== Toxoplasma gondii TGGT1_231640 Alveolin domain containing intermediate filament IMC1 ==

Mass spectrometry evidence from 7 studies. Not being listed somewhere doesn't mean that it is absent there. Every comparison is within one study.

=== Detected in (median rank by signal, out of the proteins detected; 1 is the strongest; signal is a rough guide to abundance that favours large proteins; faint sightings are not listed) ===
  tachyzoites: #29 of 4400 (3 studies, 21 to 32)
  cultured cells: #26 of 2600 (1 study)

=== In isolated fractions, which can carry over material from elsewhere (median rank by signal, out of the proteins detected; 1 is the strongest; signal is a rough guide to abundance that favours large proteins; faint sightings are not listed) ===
  tachyzoites, cytoskeleton: #4 of 980 (1 study)

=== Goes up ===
  Toxoplasma gondii infection vs uninfected, in cultured human cells: quantified only in infected (n=6)

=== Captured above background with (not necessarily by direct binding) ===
  TgTEP-TurboID vs wild type, 30 min biotin, in streptavidin pull-downs of biotinylated proteins from Toxoplasma gondii RH tachyzoites: 570× (n=3)